Homo sapiens Transcription elongation factor A protein-like 7 (TCEAL7)

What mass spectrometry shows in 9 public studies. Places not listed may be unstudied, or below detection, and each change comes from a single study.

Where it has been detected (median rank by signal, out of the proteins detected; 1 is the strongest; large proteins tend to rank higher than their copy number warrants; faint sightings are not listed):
  iPSC-derived dopaminergic neurons: no. 4700 of 8800 (1 study)
  HFFF-TERT fibroblasts (Homo sapiens with human cytomegalovirus): no. 4800 of 7300 (1 study)
  SH-SY5Y cells: no. 5600 of 8200 (2 studies, 4800 to 6400)

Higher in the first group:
  embryoid body differentiation vs undifferentiated stem cells — embryoid bodies differentiated from human H9 embryonic stem cells vs human H9 embryonic stem cells — 1.6x (n=3)
  differentiation day 3 (72 h) vs proliferating myoblasts (day -1) — immortalized human KM155C25 skeletal muscle satellite cells — 1.5x (n=3)
  differentiated vs undifferentiated, wild type — human SH-SY5Y neuroblastoma cells — 5.1x (n=3)

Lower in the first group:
  vaccinia virus 12 h vs 18 h mock — human HFFF-TERT fibroblasts — 2x (n=3)
  vaccinia virus 18 h vs 18 h mock — human HFFF-TERT fibroblasts — 2.3x (n=3)
  differentiation for 10 days vs undifferentiated, wild type — human SH-SY5Y neuroblastoma cells — 1.5x (n=3)